Mus musculus E3 ubiquitin-protein ligase Jade-2 (Jade2) [Q6ZQF7]

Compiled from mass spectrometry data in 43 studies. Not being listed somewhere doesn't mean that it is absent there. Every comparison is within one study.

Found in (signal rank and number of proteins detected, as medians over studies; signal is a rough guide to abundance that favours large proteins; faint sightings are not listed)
γδT17 cells	rank 2100 of 6100 (1 study)
naive CD4+ T cells	rank 1800 of 4500 (1 study)
B cells	rank 2300 of 6800 (2 studies, 2000 to 2700)
activated CD4+ T cells	rank 2300 of 4600 (2 studies, 2000 to 2500)
oocytes	rank 2100 of 3700 (1 study)
E0771 cells	rank 2700 of 6000 (1 study)
Th17 cells	rank 2900 of 6000 (1 study)
naive CD8+ T cells	rank 2700 of 4700 (2 studies, 2300 to 3000)
CD4+ T cells	rank 3400 of 7100 (5 studies, 2100 to 3900)
spleen B cells	rank 3100 of 5900 (2 studies, 2700 to 3500)
CD8+ T cells	rank 3500 of 6900 (5 studies, 3300 to 4700)
microglia	rank 3700 of 7000 (5 studies, 3200 to 6800)
activated B cells	rank 3900 of 7800 (2 studies, 3000 to 4900)
IMG microglial cells	rank 4500 of 8300 (1 study)
Th2 cells	rank 4300 of 7200 (1 study)
mast cells	rank 4100 of 6600 (1 study)
spleen	rank 4600 of 8100 (3 studies, 3300 to 4600)
thymus	rank 4700 of 7900 (2 studies, 3900 to 5500)
J774A.1 cells	rank 4100 of 5900 (1 study)
Hepa 1-6 cells	rank 5000 of 7800 (1 study)

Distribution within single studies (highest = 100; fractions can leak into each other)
microglia 100, cultured microglia 2, BV-2 cells 1

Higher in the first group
Myc knockout vs control [splenic follicular B cells from mice, sorted and activated in culture with anti-IgM and IL-4 for 24 h]: 1.6-fold (n=3)
wild-type Citrobacter rodentium infection vs uninfected [intestinal epithelial cells isolated from the colon of mice]: 1.4-fold (n=2)
CpG vs mock [MutuDC dendritic cell line from mouse]: 2-fold (n=3)
24 h 2D culture of primary hepatocytes vs whole liver [primary hepatocytes isolated from liver of adult male C57BL/6NTac mice and 2D-cultured vs liver of adult male C57BL/6NTac mice]: quantified only in Cultured 24 h (n=8)
early pachytene vs zygotene spermatocytes [sorted male germ cells from mouse testis]: quantified only in Early pachytene (n=3)

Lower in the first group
LPS + IL-4 stimulation vs naive [primary B cells from mouse lymph nodes, activated in culture]: 1.7-fold (n=3)
activated vs naive [primary B cells from mouse lymph nodes]: 2.1-fold (n=3)
TLR9 ligand added vs none, in wild-type B cells stimulated with anti-IgM and anti-CD40 [splenic CD23+ B cells from mice, purified and stimulated in vitro]: 2.2-fold (n=4)
TLR9 ligand added vs none, in Rock1 knockout B cells stimulated with anti-IgM and anti-CD40 [splenic CD23+ B cells from mice, purified and stimulated in vitro]: 2.1-fold (n=4)
anti-IgM (40 h) vs naive [B cells purified from lymph nodes of adult C57BL/6 mice]: 1.6-fold (n=3)
anti-IgM + anti-CD40 + IL-4 (40 h) vs naive [B cells purified from lymph nodes of adult C57BL/6 mice]: 2.4-fold (n=3)
anti-IgM + IL-4 (40 h) vs naive [B cells purified from lymph nodes of adult C57BL/6 mice]: 1.6-fold (n=3)
DSS colitis day 80 vs healthy [decellularized extracellular matrix of colon from mice]: 4.1-fold (n=5)
6-AN/Cys@ZIF-8 (24 h) vs untreated [mouse Hepa1-6 hepatoma cells]: 2.3-fold (n=4)
C26 tumour-bearing cachexia vs PBS control, both vehicle-treated [liver of adult male CD2F1 mice]: 2.2-fold (n=4)
LPS (100 ng/ml, 24 h) vs untrained [macrophages differentiated in culture from mouse Hoxb8 progenitors with M-CSF]: 1.9-fold (n=4)
poly(I:C) (10 µg/ml, 24 h) vs untrained [macrophages differentiated in culture from mouse Hoxb8 progenitors with M-CSF]: 1.8-fold (n=4)
IL-4 and IL-33 vs untreated [cultured primary mouse mast cells]: 2.2-fold (n=4)
IgE, IL-4 and IL-33 vs untreated [cultured primary mouse mast cells]: 2.4-fold (n=4)
4F mini-oocytes (day 21) vs in vivo fully grown oocytes [oocyte-like cells (mini-oocytes) induced in culture from mouse embryonic stem cells vs fully grown oocytes collected from ovaries of mice]: quantified only in In vivo oocytes (n=3)
8F mini-oocytes (day 21) vs in vivo fully grown oocytes [oocyte-like cells (mini-oocytes) induced in culture from mouse embryonic stem cells vs fully grown oocytes collected from ovaries of mice]: quantified only in In vivo oocytes (n=3)
zygotene vs leptotene spermatocytes [sorted male germ cells from mouse testis]: quantified only in Leptotene (n=3)